Xenopus laevis Nucleosome assembly protein 1-like 1-A isoform X1 (nap1l1.L)

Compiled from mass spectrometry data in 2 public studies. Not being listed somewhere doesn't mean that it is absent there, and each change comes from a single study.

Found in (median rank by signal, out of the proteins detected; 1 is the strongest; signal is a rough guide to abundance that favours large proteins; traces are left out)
• D11 blastomere | rank 210 of 430 (1 study)
• oocytes | rank 1000 of 5100 (1 study)

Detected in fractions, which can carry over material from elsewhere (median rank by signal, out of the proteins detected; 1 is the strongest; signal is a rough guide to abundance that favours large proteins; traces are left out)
• D11 blastomere, aspirated subcellular portion | rank 200 of 1200 (1 study)